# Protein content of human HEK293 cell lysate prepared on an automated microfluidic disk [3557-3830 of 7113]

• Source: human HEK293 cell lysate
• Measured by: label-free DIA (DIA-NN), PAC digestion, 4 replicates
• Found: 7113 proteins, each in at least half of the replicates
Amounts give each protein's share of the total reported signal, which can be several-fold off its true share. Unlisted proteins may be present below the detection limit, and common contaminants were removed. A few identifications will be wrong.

3557. RAB18 Ras-related protein Rab-18 [27 ppm]
3558. SETD3 Actin-histidine N-methyltransferase [27 ppm]
3559. DOP1B Protein DOP1B [27 ppm]
3560. KIF14 Kinesin-like protein KIF14 [27 ppm]
3561. NEFL Neurofilament light polypeptide [27 ppm]
3562. EIF2B5 Translation initiation factor eIF2B subunit epsilon [27 ppm]
3563. NECTIN2 Nectin-2 [27 ppm]
3564. CENPE Centromere-associated protein E [27 ppm]
3565. CCZ1B Vacuolar fusion protein CCZ1 homolog B [27 ppm]
3566. NRGN Neurogranin [27 ppm]
3567. WIZ Protein Wiz [27 ppm]
3568. POLG2 DNA polymerase subunit gamma-2 [27 ppm]
3569. PTPN12 Tyrosine-protein phosphatase non-receptor type 12 [27 ppm]
3570. JPH1 Junctophilin-1 [27 ppm]
3571. INTS13 Integrator complex subunit 13 [27 ppm]
3572. PDPK1 3-phosphoinositide-dependent protein kinase 1 [27 ppm]
3573. VPS33A Vacuolar protein sorting-associated protein 33A [27 ppm]
3574. TM9SF3 Transmembrane 9 superfamily member 3 [27 ppm]
3575. MRPL51 Large ribosomal subunit protein mL51 [27 ppm]
3576. AMFR E3 ubiquitin-protein ligase AMFR [27 ppm]
3577. TOE1 Target of EGR1 protein 1 [27 ppm]
3578. RMND1 Required for meiotic nuclear division protein 1 homolog [27 ppm]
3579. NFYA Nuclear transcription factor Y subunit alpha [27 ppm]
3580. STRIP1 Striatin-interacting protein 1 [27 ppm]
3581. CD47 Leukocyte surface antigen CD47 [27 ppm]
3582. DPP9 Dipeptidyl peptidase 9 [27 ppm]
3583. SRR Serine racemase [27 ppm]
3584. TP53BP2 Apoptosis-stimulating of p53 protein 2 [27 ppm]
3585. NUP188 Nucleoporin NUP188 [27 ppm]
3586. TCEAL1 Transcription elongation factor A protein-like 1 [27 ppm]
3587. DMAC1 Distal membrane-arm assembly complex protein 1 [27 ppm]
3588. LMF2 Lipase maturation factor 2 [27 ppm]
3589. METTL2A tRNA N(3)-cytidine methyltransferase METTL2A [27 ppm]
3590. DDX51 ATP-dependent RNA helicase DDX51 [27 ppm]
3591. FAM8A1 Protein FAM8A1 [27 ppm]
3592. CD59 CD59 glycoprotein [27 ppm]
3593. SMARCA2 SWI/SNF-related matrix-associated actin-dependent regulator of chromatin subfamily A member 2 [27 ppm]
3594. LGALS1 Galectin-1 [27 ppm]
3595. TASOR Protein TASOR [27 ppm]
3596. CAB39 Calcium-binding protein 39 [27 ppm]
3597. SKIC3 Superkiller complex protein 3 [27 ppm]
3598. PHF14 PHD finger protein 14 [27 ppm]
3599. BAIAP2 BAR/IMD domain-containing adapter protein 2 [27 ppm]
3600. FBXO22 F-box only protein 22 [27 ppm]
3601. HGH1 Protein HGH1 homolog [27 ppm]
3602. BLM RecQ-like DNA helicase BLM [27 ppm]
3603. RGPD5 RANBP2-like and GRIP domain-containing protein 5/6 [27 ppm]
3604. STXBP1 Syntaxin-binding protein 1 [27 ppm]
3605. UBE2G2 Ubiquitin-conjugating enzyme E2 G2 [27 ppm]
3606. DPYSL4 Dihydropyrimidinase-related protein 4 [27 ppm]
3607. KRT18 Keratin, type I cytoskeletal 18 [27 ppm]
3608. PTDSS1 Phosphatidylserine synthase 1 [27 ppm]
3609. ACBD7 Acyl-CoA-binding domain-containing protein 7 [27 ppm]
3610. UBAC2 Ubiquitin-associated domain-containing protein 2 [27 ppm]
3611. NSMCE1 Non-structural maintenance of chromosomes element 1 homolog [27 ppm]
3612. TCAF1 TRPM8 channel-associated factor 1 [27 ppm]
3613. CAAP1 Caspase activity and apoptosis inhibitor 1 [27 ppm]
3614. UBE3C Ubiquitin-protein ligase E3C [26 ppm]
3615. LSM14B Protein LSM14 homolog B [26 ppm]
3616. NUBP2 Cytosolic Fe-S cluster assembly factor NUBP2 [26 ppm]
3617. ELP2 Elongator complex protein 2 [26 ppm]
3618. MRPS17 Small ribosomal subunit protein uS17m [26 ppm]
3619. BLOC1S3 Biogenesis of lysosome-related organelles complex 1 subunit 3 [26 ppm]
3620. MAF1 Repressor of RNA polymerase III transcription MAF1 homolog [26 ppm]
3621. RANBP10 Ran-binding protein 10 [26 ppm]
3622. DCK Deoxycytidine kinase [26 ppm]
3623. CRABP2 Cellular retinoic acid-binding protein 2 [26 ppm]
3624. TIMM8A Mitochondrial import inner membrane translocase subunit Tim8 A [26 ppm]
3625. ISG20L2 Interferon-stimulated 20 kDa exonuclease-like 2 [26 ppm]
3626. LIG1 DNA ligase 1 [26 ppm]
3627. UPF2 Regulator of nonsense transcripts 2 [26 ppm]
3628. BPGM Bisphosphoglycerate mutase [26 ppm]
3629. IRAK1 Interleukin-1 receptor-associated kinase 1 [26 ppm]
3630. NR2F2 COUP transcription factor 2 [26 ppm]
3631. SLC30A9 Proton-coupled zinc antiporter SLC30A9, mitochondrial [26 ppm]
3632. BAIAP2L1 BAR/IMD domain-containing adapter protein 2-like 1 [26 ppm]
3633. OSBPL11 Oxysterol-binding protein-related protein 11 [26 ppm]
3634. ENGASE Cytosolic endo-beta-N-acetylglucosaminidase [26 ppm]
3635. APIP Methylthioribulose-1-phosphate dehydratase [26 ppm]
3636. MED4 Mediator of RNA polymerase II transcription subunit 4 [26 ppm]
3637. MCAT Malonyl-CoA-acyl carrier protein transacylase, mitochondrial [26 ppm]
3638. PCYT2 Ethanolamine-phosphate cytidylyltransferase [26 ppm]
3639. CLIP1 CAP-Gly domain-containing linker protein 1 [26 ppm]
3640. BCR Breakpoint cluster region protein [26 ppm]
3641. TRNAU1AP tRNA selenocysteine 1-associated protein 1 [26 ppm]
3642. RWDD4 RWD domain-containing protein 4 [26 ppm]
3643. DYNC2H1 Cytoplasmic dynein 2 heavy chain 1 [26 ppm]
3644. CCDC71L Coiled-coil domain-containing protein 71L [26 ppm]
3645. NOL8 Nucleolar protein 8 [26 ppm]
3646. XPO4 Exportin-4 [26 ppm]
3647. NDUFA11 NADH dehydrogenase [ubiquinone] 1 alpha subcomplex subunit 11 [26 ppm]
3648. AACS Acetoacetyl-CoA synthetase [26 ppm]
3649. ACAP2 Arf-GAP with coiled-coil, ANK repeat and PH domain-containing protein 2 [26 ppm]
3650. PRPSAP1 Phosphoribosyl pyrophosphate synthase-associated protein 1 [26 ppm]
3651. EARS2 Nondiscriminating glutamyl-tRNA synthetase EARS2, mitochondrial [26 ppm]
3652. L2HGDH L-2-hydroxyglutarate dehydrogenase, mitochondrial [26 ppm]
3653. DNAJC10 DnaJ homolog subfamily C member 10 [26 ppm]
3654. DEGS1 Sphingolipid delta(4)-desaturase DES1 [26 ppm]
3655. PRPF39 Pre-mRNA-processing factor 39 [26 ppm]
3656. ORC5 Origin recognition complex subunit 5 [26 ppm]
3657. RBP1 Retinol-binding protein 1 [26 ppm]
3658. SENP5 Sentrin-specific protease 5 [26 ppm]
3659. PTBP2 Polypyrimidine tract-binding protein 2 [26 ppm]
3660. TTI2 TELO2-interacting protein 2 [26 ppm]
3661. MED18 Mediator of RNA polymerase II transcription subunit 18 [26 ppm]
3662. EPPK1 Epiplakin [26 ppm]
3663. CDC40 Pre-mRNA-processing factor 17 [26 ppm]
3664. DNAAF2 Protein kintoun [26 ppm]
3665. TMX2 Thioredoxin-related transmembrane protein 2 [26 ppm]
3666. LMO7 LIM domain only protein 7 [26 ppm]
3667. KIF2C Kinesin-like protein KIF2C [26 ppm]
3668. INPPL1 Phosphatidylinositol 3,4,5-trisphosphate 5-phosphatase 2 [26 ppm]
3669. NOM1 Nucleolar MIF4G domain-containing protein 1 [26 ppm]
3670. S100A10 Protein S100-A10 [26 ppm]
3671. PDIA5 Protein disulfide-isomerase A5 [26 ppm]
3672. MSTO1 Protein misato homolog 1 [26 ppm]
3673. NDRG2 Protein NDRG2 [26 ppm]
3674. LDB1 LIM domain-binding protein 1 [26 ppm]
3675. KIFC1 Kinesin-like protein KIFC1 [26 ppm]
3676. ARFIP2 Arfaptin-2 [26 ppm]
3677. GOLM1 Golgi membrane protein 1 [26 ppm]
3678. REEP6 Receptor expression-enhancing protein 6 [26 ppm]
3679. PRKRA Interferon-inducible double-stranded RNA-dependent protein kinase activator A [26 ppm]
3680. CCDC50 Coiled-coil domain-containing protein 50 [26 ppm]
3681. MAP7D2 MAP7 domain-containing protein 2 [26 ppm]
3682. NEDD1 Protein NEDD1 [26 ppm]
3683. C2orf49 Ashwin [26 ppm]
3684. HINT3 Adenosine 5'-monophosphoramidase HINT3 [26 ppm]
3685. CCDC93 Coiled-coil domain-containing protein 93 [26 ppm]
3686. CDYL Chromodomain Y-like protein [26 ppm]
3687. CLN6 Ceroid-lipofuscinosis neuronal protein 6 [26 ppm]
3688. NDC1 Nucleoporin NDC1 [26 ppm]
3689. SAP30 Histone deacetylase complex subunit SAP30 [26 ppm]
3690. GAP43 Neuromodulin [26 ppm]
3691. TSPYL1 Testis-specific Y-encoded-like protein 1 [26 ppm]
3692. GAK Cyclin-G-associated kinase [26 ppm]
3693. CDK12 Cyclin-dependent kinase 12 [26 ppm]
3694. WDR73 Integrator complex assembly factor WDR73 [26 ppm]
3695. HOOK1 Protein Hook homolog 1 [26 ppm]
3696. ANK3 Ankyrin-3 [26 ppm]
3697. FSD1 Fibronectin type III and SPRY domain-containing protein 1 [26 ppm]
3698. SAP130 Histone deacetylase complex subunit SAP130 [26 ppm]
3699. COG6 Conserved oligomeric Golgi complex subunit 6 [25 ppm]
3700. TMEM97 Sigma intracellular receptor 2 [25 ppm]
3701. VPS13A Intermembrane lipid transfer protein VPS13A [25 ppm]
3702. SUPT7L STAGA complex 65 subunit gamma [25 ppm]
3703. TNPO3 Transportin-3 [25 ppm]
3704. DSN1 Kinetochore-associated protein DSN1 homolog [25 ppm]
3705. EZH2 Histone-lysine N-methyltransferase EZH2 [25 ppm]
3706. NUDT3 Diphosphoinositol polyphosphate phosphohydrolase 1 [25 ppm]
3707. GPR180 Integral membrane protein GPR180 [25 ppm]
3708. CDKN2AIP CDKN2A-interacting protein [25 ppm]
3709. LYN Tyrosine-protein kinase Lyn [25 ppm]
3710. TAF6L TAF6-like RNA polymerase II p300/CBP-associated factor-associated factor 65 kDa subunit 6L [25 ppm]
3711. PDRG1 p53 and DNA damage-regulated protein 1 [25 ppm]
3712. RPP14 Ribonuclease P protein subunit p14 [25 ppm]
3713. CEP68 Centrosomal protein of 68 kDa [25 ppm]
3714. ADPGK ADP-dependent glucokinase [25 ppm]
3715. TUBB3 Tubulin beta-3 chain [25 ppm]
3716. POLR2G DNA-directed RNA polymerase II subunit RPB7 [25 ppm]
3717. ME1 NADP-dependent malic enzyme [25 ppm]
3718. PELO Protein pelota homolog [25 ppm]
3719. CNOT9 CCR4-NOT transcription complex subunit 9 [25 ppm]
3720. RABEPK Rab9 effector protein with kelch motifs [25 ppm]
3721. ALMS1 Centrosome-associated protein ALMS1 [25 ppm]
3722. SALL2 Sal-like protein 2 [25 ppm]
3723. CLPTM1 Putative lipid scramblase CLPTM1 [25 ppm]
3724. RALBP1 RalA-binding protein 1 [25 ppm]
3725. PALLD Palladin [25 ppm]
3726. SGTB Small glutamine-rich tetratricopeptide repeat-containing protein beta [25 ppm]
3727. POM121C Nuclear envelope pore membrane protein POM 121C [25 ppm]
3728. PRKAA1 5'-AMP-activated protein kinase catalytic subunit alpha-1 [25 ppm]
3729. NSMCE3 Non-structural maintenance of chromosomes element 3 homolog [25 ppm]
3730. LHPP Phospholysine phosphohistidine inorganic pyrophosphate phosphatase [25 ppm]
3731. UBE2E1 Ubiquitin-conjugating enzyme E2 E1 [25 ppm]
3732. FMC1 Protein FMC1 homolog [25 ppm]
3733. ARL6IP6 ADP-ribosylation factor-like protein 6-interacting protein 6 [25 ppm]
3734. JUND Transcription factor JunD [25 ppm]
3735. TLE5 TLE family member 5 [25 ppm]
3736. AUH Methylglutaconyl-CoA hydratase, mitochondrial [25 ppm]
3737. MLF2 Myeloid leukemia factor 2 [25 ppm]
3738. PRKCD Protein kinase C delta type [25 ppm]
3739. FAR1 Fatty acyl-CoA reductase 1 [25 ppm]
3740. LRCH2 Leucine-rich repeat and calponin homology domain-containing protein 2 [25 ppm]
3741. KIAA0586 Protein TALPID3 [25 ppm]
3742. ANAPC2 Anaphase-promoting complex subunit 2 [25 ppm]
3743. INTS1 Integrator complex subunit 1 [25 ppm]
3744. ELMO2 Engulfment and cell motility protein 2 [25 ppm]
3745. SELENBP1 Methanethiol oxidase [25 ppm]
3746. RRP7A Ribosomal RNA-processing protein 7 homolog A [25 ppm]
3747. TRIM3 Tripartite motif-containing protein 3 [25 ppm]
3748. NT5DC3 5'-nucleotidase domain-containing protein 3 [25 ppm]
3749. GLE1 mRNA export factor GLE1 [25 ppm]
3750. CTU2 Cytoplasmic tRNA 2-thiolation protein 2 [25 ppm]
3751. LONP2 Lon protease homolog 2, peroxisomal [25 ppm]
3752. RABAC1 Prenylated Rab acceptor protein 1 [25 ppm]
3753. AGPAT5 1-acyl-sn-glycerol-3-phosphate acyltransferase epsilon [25 ppm]
3754. TRAPPC3 Trafficking protein particle complex subunit 3 [25 ppm]
3755. METTL5 rRNA N(6)-adenosine-methyltransferase METTL5 [25 ppm]
3756. SIPA1L1 Signal-induced proliferation-associated 1-like protein 1 [25 ppm]
3757. TRAPPC2L Trafficking protein particle complex subunit 2-like protein [25 ppm]
3758. PSRC1 Proline/serine-rich coiled-coil protein 1 [25 ppm]
3759. CCDC167 Coiled-coil domain-containing protein 167 [25 ppm]
3760. THOC6 THO complex subunit 6 [25 ppm]
3761. PREPL Prolyl endopeptidase-like [25 ppm]
3762. FAM133B Protein FAM133B [25 ppm]
3763. METTL26 Methyltransferase-like 26 [25 ppm]
3764. COG4 Conserved oligomeric Golgi complex subunit 4 [25 ppm]
3765. PEAK1 Inactive tyrosine-protein kinase PEAK1 [25 ppm]
3766. SULT1A1 Sulfotransferase 1A1 [25 ppm]
3767. PTPRA Receptor-type tyrosine-protein phosphatase alpha [25 ppm]
3768. EIF4ENIF1 Eukaryotic translation initiation factor 4E transporter [25 ppm]
3769. TIMELESS Protein timeless homolog [25 ppm]
3770. COMMD1 COMM domain-containing protein 1 [25 ppm]
3771. WDR6 tRNA (34-2'-O)-methyltransferase regulator WDR6 [25 ppm]
3772. DHTKD1 2-oxoadipate dehydrogenase complex component E1 [25 ppm]
3773. PI4K2A Phosphatidylinositol 4-kinase type 2-alpha [25 ppm]
3774. PLA2G4A Cytosolic phospholipase A2 [25 ppm]
3775. ADCK1 AarF domain-containing protein kinase 1 [24 ppm]
3776. SRA1 Steroid receptor RNA activator 1 [24 ppm]
3777. RMDN1 Regulator of microtubule dynamics protein 1 [24 ppm]
3778. UBE2H Ubiquitin-conjugating enzyme E2 H [24 ppm]
3779. SLC37A4 Glucose-6-phosphate exchanger SLC37A4 [24 ppm]
3780. ZBTB33 Transcriptional regulator Kaiso [24 ppm]
3781. USP36 Ubiquitin carboxyl-terminal hydrolase 36 [24 ppm]
3782. SELENOF Selenoprotein F [24 ppm]
3783. RPE Ribulose-phosphate 3-epimerase [24 ppm]
3784. BRD8 Bromodomain-containing protein 8 [24 ppm]
3785. EMC3 ER membrane protein complex subunit 3 [24 ppm]
3786. STARD3NL STARD3 N-terminal-like protein [24 ppm]
3787. MED17 Mediator of RNA polymerase II transcription subunit 17 [24 ppm]
3788. ZFP36L2 mRNA decay activator protein ZFP36L2 [24 ppm]
3789. LUZP1 Leucine zipper protein 1 [24 ppm]
3790. HRAS GTPase HRas [24 ppm]
3791. BCS1L Mitochondrial chaperone BCS1 [24 ppm]
3792. XRCC4 DNA repair protein XRCC4 [24 ppm]
3793. SLC7A3 Cationic amino acid transporter 3 [24 ppm]
3794. DPH2 2-(3-amino-3-carboxypropyl)histidine synthase subunit 2 [24 ppm]
3795. PCLAF PCNA-associated factor [24 ppm]
3796. SATB2 DNA-binding protein SATB2 [24 ppm]
3797. PLCH2 1-phosphatidylinositol 4,5-bisphosphate phosphodiesterase eta-2 [24 ppm]
3798. BRPF1 Peregrin [24 ppm]
3799. PI4KA Phosphatidylinositol 4-kinase alpha [24 ppm]
3800. FANCD2 Fanconi anemia group D2 protein [24 ppm]
3801. MORC2 ATPase MORC2 [24 ppm]
3802. STRN4 Striatin-4 [24 ppm]
3803. CHMP6 Charged multivesicular body protein 6 [24 ppm]
3804. SDC1 Syndecan-1 [24 ppm]
3805. GRAMD1A Protein Aster-A [24 ppm]
3806. ZNF771 Zinc finger protein 771 [24 ppm]
3807. ABLIM1 Actin-binding LIM protein 1 [24 ppm]
3808. VTI1B Vesicle transport through interaction with t-SNAREs homolog 1B [24 ppm]
3809. PPP4R3A Serine/threonine-protein phosphatase 4 regulatory subunit 3A [24 ppm]
3810. BAG4 BAG family molecular chaperone regulator 4 [24 ppm]
3811. STK24 Serine/threonine-protein kinase 24 [24 ppm]
3812. BBC3 Bcl-2-binding component 3, isoforms 1/2 [24 ppm]
3813. UBE3A Ubiquitin-protein ligase E3A [24 ppm]
3814. RBMS2 RNA-binding motif, single-stranded-interacting protein 2 [24 ppm]
3815. NRDC Nardilysin [24 ppm]
3816. BRCA1 Breast cancer type 1 susceptibility protein [24 ppm]
3817. PPT2 Lysosomal thioesterase PPT2 [24 ppm]
3818. ITCH E3 ubiquitin-protein ligase Itchy homolog [24 ppm]
3819. UBAC1 Ubiquitin-associated domain-containing protein 1 [24 ppm]
3820. TMEM214 Transmembrane protein 214 [24 ppm]
3821. DLGAP5 Disks large-associated protein 5 [24 ppm]
3822. CHD3 Chromodomain-helicase-DNA-binding protein 3 [24 ppm]
3823. MTA3 Metastasis-associated protein MTA3 [24 ppm]
3824. NCAPG2 Condensin-2 complex subunit G2 [24 ppm]
3825. CAMLG Guided entry of tail-anchored proteins factor CAMLG [24 ppm]
3826. NT5C3B 7-methylguanosine phosphate-specific 5'-nucleotidase [24 ppm]
3827. BORCS5 BLOC-1-related complex subunit 5 [24 ppm]
3828. RNF14 E3 ubiquitin-protein ligase RNF14 [24 ppm]
3829. RLIG1 RNA ligase 1 [24 ppm]
3830. SZRD1 SUZ RNA-binding domain-containing [24 ppm]